**purH, Bifunctional purine biosynthesis protein PurH in Klebsiella pneumoniae**

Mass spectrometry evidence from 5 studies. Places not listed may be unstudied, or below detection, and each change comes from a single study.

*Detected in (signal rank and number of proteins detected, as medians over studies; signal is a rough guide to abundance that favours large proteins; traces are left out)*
  cultured cells; no. 420 of 1700 (5 studies, 230 to 510)

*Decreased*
  human serum vs RPMI 1640 medium (2 h), in Klebsiella pneumoniae strain 03-311-0071 bacterial cultures: 3.1x (n=6)
  human serum vs RPMI 1640 medium (2 h), in Klebsiella pneumoniae strain AJ055 bacterial cultures: 4x (n=6)
  PaDBS1R1 (5.8 µmol/L) vs untreated, in sensitive strain, in PaDBS1R1-sensitive Klebsiella pneumoniae grown in LB medium: 1.5x (n=3)